**PP_3316 Chaperone-associated ATPase, Pseudomonas putida [Q88HN7]**

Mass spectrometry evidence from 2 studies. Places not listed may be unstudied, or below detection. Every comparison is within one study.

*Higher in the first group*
- Pseudomonas putida KT2440 engineered strain 2595; 24 h vs 8 h in deepwell plates: quantified only in deepwell 24 h (n=3)
- Pseudomonas putida KT2440 engineered strain 2595; 48 h vs 8 h in deepwell plates: quantified only in deepwell 48 h (n=3)
- Pseudomonas putida KT2440 engineered strain 2595; 48 h vs 8 h in tubes: quantified only in tube 48 h (n=3)
- Pseudomonas putida KT2440 isoprenol-producing CRISPRi strains; CRISPRi of PP_0813, PP_0815, PP_1317 vs control strain: 3.6× (n=3)
- Pseudomonas putida KT2440 CRISPRi strains engineered for isoprenol production; CRISPRi PP_0751+PP_0815+PP_4189 vs control strain: 2.5× (n=3)
- Pseudomonas putida KT2440 CRISPRi strains engineered for isoprenol production; CRISPRi PP_0751+PP_4191 vs control strain: 1.8× (n=3)
- Pseudomonas putida KT2440 CRISPRi strains engineered for isoprenol production; CRISPRi PP_0751+PP_4192 vs control strain: 2× (n=3)
- Pseudomonas putida KT2440 CRISPRi strains engineered for isoprenol production; CRISPRi PP_0812+PP_0813 vs control strain: 2× (n=3)
- Pseudomonas putida KT2440 CRISPRi strains engineered for isoprenol production; CRISPRi PP_0812+PP_0815+PP_4189 vs control strain: 2.1× (n=3)

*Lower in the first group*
- Pseudomonas putida KT2440 cultures; CRISPRi of PP_0226, PP_0597, PP_4678 vs control strain: 2.8× (n=3)
- Pseudomonas putida KT2440 cultures; CRISPRi of PP_0226, PP_2339, PP_3365 vs control strain: 3.1× (n=3)
- Pseudomonas putida KT2440 CRISPRi strains engineered for isoprenol production; CRISPRi PP_0751+PP_2136 vs control strain: 2.5× (n=3)